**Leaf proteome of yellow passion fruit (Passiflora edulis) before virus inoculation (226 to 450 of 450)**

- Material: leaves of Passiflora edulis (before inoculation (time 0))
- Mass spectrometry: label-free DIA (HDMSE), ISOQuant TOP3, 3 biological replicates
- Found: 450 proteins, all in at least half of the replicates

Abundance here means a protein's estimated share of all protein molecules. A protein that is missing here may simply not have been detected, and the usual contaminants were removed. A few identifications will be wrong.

gene_name	protein_name	amount (%)	found_in
POPTR_005G186800v3	Thioredoxin domain-containing protein	0.1	3/3
POPTR_012G129300v3	phosphopyruvate hydratase	0.1	3/3
POPTR_004G196500v3	Uncharacterized protein	0.098	3/3
POPTR_007G065700v3	Uncharacterized protein	0.097	3/3
POPTR_012G095200v3	Aspartyl aminopeptidase	0.096	3/3
POPTR_017G102000v3	malate dehydrogenase	0.095	3/3
POPTR_012G102400v3	GH18 domain-containing protein	0.095	3/3
POPTR_004G117800v3	UDP-arabinopyranose mutase	0.095	3/3
POPTR_001G061400v3	Pyruvate dehydrogenase E1 component subunit beta	0.095	3/3
POPTR_014G138100v3	Elongation factor Tu	0.094	3/3
POPTR_001G403300v3	NADPH-protochlorophyllide oxidoreductase	0.093	3/3
POPTR_011G052700v3	Ketol-acid reductoisomerase	0.093	3/3
POPTR_004G173700v3	Uncharacterized protein	0.093	3/3
POPTR_001G320500v3	Uncharacterized protein	0.093	3/3
POPTR_014G164900v3	Uncharacterized protein	0.092	3/3
POPTR_015G092700v3	Uncharacterized protein	0.088	3/3
POPTR_003G190800v3	Uncharacterized protein	0.088	3/3
POPTR_008G084400v3	Phosphoglycerate kinase	0.087	3/3
POPTR_014G049400v3	Uncharacterized protein	0.087	3/3
psaA	Photosystem I P700 chlorophyll a apoprotein A1	0.086	3/3
POPTR_001G051700v3	dihydroxy-acid dehydratase	0.086	3/3
POPTR_008G100800v3	Dihydrolipoyl dehydrogenase	0.08	3/3
POPTR_003G055800v3	Uncharacterized protein	0.079	3/3
POPTR_004G168000v3	Uncharacterized protein	0.079	3/3
POPTR_002G171700v3	Peptidase A1 domain-containing protein	0.078	3/3
POPTR_015G064200v3	Aldehyde dehydrogenase domain-containing protein	0.075	3/3
POPTR_009G031200v3	Uncharacterized protein	0.074	3/3
POPTR_002G034100v3	Uncharacterized protein	0.074	3/3
POPTR_003G112900v3	Uncharacterized protein	0.073	3/3
POPTR_004G065200v3	(S)-2-hydroxy-acid oxidase	0.073	3/3
POPTR_009G103700v3	Uncharacterized protein	0.071	3/3
POPTR_010G255200v3	Alpha-galactosidase	0.071	3/3
POPTR_012G095300v3	adenylate kinase	0.07	3/3
A9PHJ4	14-3-3 domain-containing protein	0.069	3/3
POPTR_008G105300v3	Uncharacterized protein	0.069	3/3
POPTR_015G062100v3	Ribulose-phosphate 3-epimerase	0.068	3/3
POPTR_008G038100v3	Uncharacterized protein	0.068	3/3
POPTR_007G146600v3	Guanosine nucleotide diphosphate dissociation inhibitor	0.068	3/3
POPTR_010G117900v3	Fructose-bisphosphate aldolase	0.068	3/3
POPTR_013G018000v3	Uncharacterized protein	0.068	3/3
POPTR_002G009800v3	Catalase	0.067	3/3
POPTR_014G022800v3	D-3-phosphoglycerate dehydrogenase	0.067	3/3
POPTR_004G089300v3	Uncharacterized protein	0.067	3/3
POPTR_005G108100v3	Aconitate hydratase	0.067	3/3
POPTR_004G075200v3	Glutamate decarboxylase	0.067	3/3
POPTR_013G043000v3	Uncharacterized protein	0.066	3/3
POPTR_016G091600v3	Cell division cycle protein 48 homolog	0.066	3/3
POPTR_006G253100v3	RNA helicase	0.065	3/3
POPTR_003G184000v3	Heat shock 70 kDa protein	0.064	3/3
POPTR_011G112700v3	Uncharacterized protein	0.064	3/3
POPTR_012G068800v3	Geranylgeranyl diphosphate reductase, chloroplastic	0.064	3/3
POPTR_001G060200v3	Peptidyl-prolyl cis-trans isomerase	0.063	3/3
POPTR_014G032900v3	MPN domain-containing protein	0.062	3/3
METK5	S-adenosylmethionine synthase 5	0.062	3/3
POPTR_012G078700v3	aldehyde dehydrogenase (NAD(+))	0.062	3/3
POPTR_018G106800v3	Uncharacterized protein	0.061	3/3
POPTR_008G020200v3	argininosuccinate synthase	0.06	3/3
POPTR_004G210000v3	Uncharacterized protein	0.06	3/3
POPTR_008G055500v3	Uncharacterized protein	0.06	3/3
POPTR_009G013400v3	Uncharacterized protein	0.059	3/3
POPTR_011G079700v3	3-oxoacyl-[acyl-carrier-protein] synthase	0.059	3/3
POPTR_007G143800v3	Enoyl reductase (ER) domain-containing protein	0.059	3/3
POPTR_010G038400v3	Uncharacterized protein	0.059	3/3
POPTR_008G135700v3	Uncharacterized protein	0.057	3/3
POPTR_004G074900v3	Isocitrate dehydrogenase	0.057	3/3
POPTR_008G100000v3	Uncharacterized protein	0.055	3/3
POPTR_013G085700v3	4-hydroxy-4-methyl-2-oxoglutarate aldolase	0.055	3/3
POPTR_006G197700v3	Uncharacterized protein	0.054	3/3
POPTR_015G111000v3	Glutamate dehydrogenase	0.054	3/3
A9PEI3	acetyl-CoA C-acyltransferase	0.054	3/3
POPTR_003G004000v3	Uncharacterized protein	0.054	3/3
POPTR_010G055400v3	Glyceraldehyde-3-phosphate dehydrogenase	0.054	3/3
POPTR_001G004500v3	Mitochondrial substrate carrier family protein	0.053	3/3
POPTR_006G034300v3	PsbP C-terminal domain-containing protein	0.053	3/3
POPTR_007G060900v3	Aconitate hydratase	0.053	3/3
POPTR_015G060300v3	UDP-arabinopyranose mutase	0.052	3/3
POPTR_003G181200v3	40S ribosomal protein S12	0.052	3/3
POPTR_004G013200v3	Uncharacterized protein	0.052	3/3
POPTR_009G079700v3	Heat shock 70 kDa protein, mitochondrial	0.052	3/3
POPTR_001G162900v3	Proteasome subunit alpha type	0.05	3/3
POPTR_003G113500v3	Elongation factor G, mitochondrial	0.05	3/3
POPTR_017G099100v3	UDP-arabinopyranose mutase	0.049	3/3
POPTR_010G065100v3	Aconitase/3-isopropylmalate dehydratase large subunit alpha/beta/alpha domain-containing protein	0.049	3/3
POPTR_009G150600v3	UDP-glucuronate decarboxylase	0.049	3/3
POPTR_006G078200v3	Uncharacterized protein	0.048	3/3
POPTR_012G017600v3	Uncharacterized protein	0.048	3/3
POPTR_001G376500v3	Malate dehydrogenase	0.048	3/3
POPTR_011G152200v3	Starch synthase, chloroplastic/amyloplastic	0.047	3/3
POPTR_003G072800v3	Pectinesterase	0.047	3/3
POPTR_002G082300v3	Delta-aminolevulinic acid dehydratase	0.047	3/3
POPTR_017G029000v3	Uncharacterized protein	0.047	3/3
POPTR_004G204300v3	Isopropylmalate dehydrogenase-like domain-containing protein	0.046	3/3
POPTR_014G079900v3	Uncharacterized protein	0.046	3/3
POPTR_004G142300v3	Peptidase M16C associated domain-containing protein	0.046	3/3
POPTR_004G175800v3	Uncharacterized protein	0.046	3/3
POPTR_T081100v3	Uncharacterized protein	0.045	3/3
POPTR_008G167400v3	NADP-dependent oxidoreductase domain-containing protein	0.044	3/3
POPTR_011G150700v3	Uncharacterized protein	0.044	3/3
POPTR_010G162800v3	Eukaryotic translation initiation factor 5A	0.043	3/3
POPTR_001G383500v3	Uncharacterized protein	0.043	3/3
POPTR_005G157700v3	Uncharacterized protein	0.043	3/3
POPTR_003G129500v3	Uncharacterized protein	0.043	3/3
POPTR_012G106500v3	Alpha-mannosidase	0.042	3/3
POPTR_001G321600v3	Uncharacterized protein	0.042	3/3
POPTR_015G112900v3	Uncharacterized protein	0.042	3/3
POPTR_006G000300v3	Ras-related protein Rab11C	0.042	3/3
POPTR_008G113700v3	6-phosphogluconate dehydrogenase, decarboxylating	0.042	3/3
POPTR_001G456800v3	Thioredoxin reductase	0.042	3/3
POPTR_006G184500v3	Cytosol aminopeptidase domain-containing protein	0.041	3/3
POPTR_009G040200v3	Tubulin beta chain	0.041	3/3
POPTR_005G098100v3	Tr-type G domain-containing protein	0.041	3/3
POPTR_011G007600v3	Uncharacterized protein	0.041	3/3
POPTR_009G153900v3	Uncharacterized protein	0.041	3/3
POPTR_006G032000v3	Uncharacterized protein	0.04	3/3
POPTR_008G192500v3	Pyruvate dehydrogenase E1 component subunit alpha	0.04	3/3
POPTR_009G146000v3	NADP-dependent oxidoreductase domain-containing protein	0.039	3/3
POPTR_001G042600v3	Uncharacterized protein	0.039	3/3
POPTR_006G236500v3	Malic enzyme	0.039	3/3
POPTR_009G152800v3	Uncharacterized protein	0.039	3/3
POPTR_009G115000v3	Uncharacterized protein	0.038	3/3
POPTR_001G010800v3	Formate--tetrahydrofolate ligase	0.038	3/3
POPTR_006G038400v3	Uncharacterized protein	0.038	3/3
POPTR_004G014800v3	F-ATPase gamma subunit	0.038	3/3
POPTR_008G161600v3	Uncharacterized protein	0.038	3/3
POPTR_012G134900v3	Uncharacterized protein	0.037	3/3
POPTR_009G133800v3	Proteasome subunit alpha type	0.037	3/3
POPTR_015G098600v3	Uncharacterized protein	0.037	3/3
POPTR_002G214100v3	Uncharacterized protein	0.036	3/3
POPTR_004G190900v3	Uncharacterized protein	0.036	3/3
POPTR_001G251700v3	Peptidyl-prolyl cis-trans isomerase	0.036	3/3
POPTR_017G081000v3	Tubulin alpha chain	0.036	3/3
POPTR_015G070600v3	Uncharacterized protein	0.035	3/3
POPTR_008G063800v3	Sedoheptulose-1,7-bisphosphatase, chloroplastic	0.034	3/3
POPTR_006G083100v3	Uncharacterized protein	0.034	3/3
POPTR_008G002500v3	Pyruvate kinase	0.034	3/3
POPTR_013G102800v3	NADH:flavin oxidoreductase/NADH oxidase N-terminal domain-containing protein	0.034	3/3
POPTR_002G234000v3	NADP-dependent oxidoreductase domain-containing protein	0.033	3/3
POPTR_008G102800v3	Uncharacterized protein	0.033	3/3
POPTR_002G215900v3	Elongation factor Tu	0.033	3/3
POPTR_002G066200v3	Uncharacterized protein	0.032	3/3
POPTR_004G189900v3	UDP-glucuronate decarboxylase	0.032	3/3
POPTR_006G031000v3	26S proteasome regulatory subunit 6B homolog	0.032	3/3
A9PGE4	3-hydroxyacyl-[acyl-carrier-protein] dehydratase	0.032	3/3
POPTR_003G161900v3	Uncharacterized protein	0.032	3/3
POPTR_001G304000v3	Polyadenylate-binding protein	0.032	3/3
POPTR_009G099300v3	Polyadenylate-binding protein	0.032	3/3
POPTR_012G034000v3	Pyruvate kinase	0.031	3/3
POPTR_002G069000v3	Fructose-1,6-bisphosphatase, cytosolic	0.031	3/3
POPTR_018G053700v3	Uncharacterized protein	0.031	3/3
POPTR_002G239700v3	Photosystem I reaction center subunit XI, chloroplastic	0.031	3/3
POPTR_001G015500v3	Lipoxygenase	0.031	3/3
POPTR_005G115300v3	Histone H4	0.029	3/3
POPTR_010G254900v3	Pyruvate kinase	0.029	3/3
POPTR_004G054200v3	Malate dehydrogenase	0.029	3/3
POPTR_005G083100v3	Uncharacterized protein	0.029	3/3
POPTR_005G140800v3	Uncharacterized protein	0.029	3/3
POPTR_006G216600v3	Uncharacterized protein	0.029	3/3
POPTR_008G112700v3	Uncharacterized protein	0.029	3/3
POPTR_001G004600v3	Tubulin alpha chain	0.029	3/3
POPTR_016G025500v3	Uncharacterized protein	0.028	3/3
POPTR_014G154500v3	Uncharacterized protein	0.028	3/3
POPTR_004G053400v3	Mg-protoporphyrin IX chelatase	0.027	3/3
POPTR_009G056900v3	40S ribosomal protein S8	0.027	3/3
POPTR_004G195300v3	T-complex protein 1 subunit eta	0.026	3/3
POPTR_001G197900v3	RNA helicase	0.026	3/3
POPTR_001G218700v3	Uncharacterized protein	0.025	3/3
POPTR_003G040800v3	Uncharacterized protein	0.025	3/3
POPTR_015G065900v3	Uncharacterized protein	0.025	3/3
POPTR_012G036200v3	Succinate--CoA ligase	0.024	3/3
POPTR_001G356900v3	Uncharacterized protein	0.023	3/3
POPTR_007G129700v3	fructokinase	0.023	3/3
POPTR_008G132500v3	phosphoglucomutase (alpha-D-glucose-1,6-bisphosphate-dependent)	0.023	3/3
POPTR_008G169100v3	Uncharacterized protein	0.023	3/3
POPTR_004G195800v3	Geranylgeranyl diphosphate reductase, chloroplastic	0.023	3/3
POPTR_008G107600v3	dihydrolipoyl dehydrogenase	0.022	3/3
POPTR_002G012000v3	Uncharacterized protein	0.021	3/3
POPTR_001G095800v3	6-phosphogluconate dehydrogenase, decarboxylating	0.021	3/3
POPTR_007G009100v3	Malate dehydrogenase	0.021	3/3
POPTR_001G307200v3	Uncharacterized protein	0.021	3/3
A9PFR8	Glycoside hydrolase	0.021	3/3
POPTR_005G241100v3	Uncharacterized protein	0.021	3/3
POPTR_013G055600v3	Uncharacterized protein	0.02	3/3
POPTR_019G024600v3	GDSL-motif lipase/hydrolase family protein	0.02	3/3
POPTR_004G085400v3	Uncharacterized protein	0.019	3/3
POPTR_T134200v3	Uncharacterized protein	0.019	3/3
POPTR_003G004700v3	Uncharacterized protein	0.018	3/3
POPTR_015G092800v3	adenylate kinase	0.018	3/3
POPTR_002G234300v3	Uncharacterized protein	0.017	3/3
POPTR_002G099800v3	Uncharacterized protein	0.016	3/3
POPTR_001G015400v3	Lipoxygenase	0.016	3/3
POPTR_010G210200v3	Uncharacterized protein	0.014	3/3
POPTR_008G144100v3	AAA+ ATPase domain-containing protein	0.014	3/3
POPTR_012G070600v3	DUF1118 domain-containing protein	0.014	3/3
POPTR_006G136700v3	Sucrose synthase	0.014	3/3
POPTR_001G102400v3	Uncharacterized protein	0.014	3/3
POPTR_007G011200v3	Uncharacterized protein	0.013	3/3
POPTR_006G181500v3	Ribosomal protein L5 C-terminal domain-containing protein	0.013	2/3
POPTR_002G031400v3	Uncharacterized protein	0.013	3/3
POPTR_011G148000v3	Actin	0.013	3/3
POPTR_006G260200v3	Aspartate aminotransferase	0.012	3/3
POPTR_001G253300v3	Uncharacterized protein	0.011	3/3
POPTR_002G220200v3	AAA+ ATPase domain-containing protein	0.0095	3/3
POPTR_010G145800v3	Uncharacterized protein	0.009	3/3
POPTR_003G120300v3	3-hydroxy-3-methylglutaryl coenzyme A synthase	0.0085	3/3
POPTR_012G047600v3	Tubulin beta chain	0.0083	3/3
POPTR_008G159400v3	MPBQ/MBSQ family SAM-binding methyltransferase profile domain-containing protein	0.0082	3/3
POPTR_002G047100v3	Uncharacterized protein	0.0082	3/3
POPTR_001G371900v3	Ferredoxin--NADP reductase, chloroplastic	0.0075	3/3
POPTR_004G075300v3	Glutamate decarboxylase	0.0065	3/3
CCOAOMT2	Caffeoyl-CoA O-methyltransferase 2	0.0065	3/3
POPTR_017G108200v3	Uncharacterized protein	0.0058	3/3
POPTR_008G187400v3	Aminotransferase class I/classII large domain-containing protein	0.0052	3/3
POPTR_010G218600v3	Elongation factor 1-alpha	0.005	3/3
POPTR_016G025000v3	Uncharacterized protein	0.0049	2/3
POPTR_017G146600v3	Histidine kinase/HSP90-like ATPase domain-containing protein	0.0048	3/3
POPTR_0217s00210g	Linamarase family protein	0.0043	3/3
POPTR_011G098600v3	Uncharacterized protein	0.0042	3/3
A9PHI5	33 kDa subunit of oxygen evolving system of photosystem II	0.0035	3/3
POPTR_012G080900v3	Uncharacterized protein	0.0033	2/3
POPTR_008G013700v3	Glycoside hydrolase family 3 N-terminal domain-containing protein	0.003	3/3
A9PC18	glutamine synthetase	0.0026	3/3
POPTR_001G040100v3	Uncharacterized protein	0.0024	3/3
POPTR_010G197200v3	Uncharacterized protein	0.0016	3/3
POPTR_T059200v3	Glutamate decarboxylase	0.0015	3/3
POPTR_009G124100v3	Fructose-bisphosphate aldolase	0.0013	3/3